## V5H7N7, Putative ankyrin, Ixodes ricinus

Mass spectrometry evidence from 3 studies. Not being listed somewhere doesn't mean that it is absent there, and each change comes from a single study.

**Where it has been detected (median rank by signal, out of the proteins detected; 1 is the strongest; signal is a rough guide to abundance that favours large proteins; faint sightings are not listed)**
  midgut | rank 110 of 800 (3 studies, 100 to 340)

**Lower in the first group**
  midgut of adult female Ixodes ricinus ticks; 1 day of feeding vs unfed: 2.2x (n=3)
  midgut of adult female Ixodes ricinus ticks; 3 days of feeding vs unfed: 3x (n=3)
  midgut of adult female Ixodes ricinus ticks; 6 days after detachment vs unfed: 1.6x (n=3)
  midgut of adult female Ixodes ricinus ticks; 11 days after detachment vs unfed: 1.7x (n=3)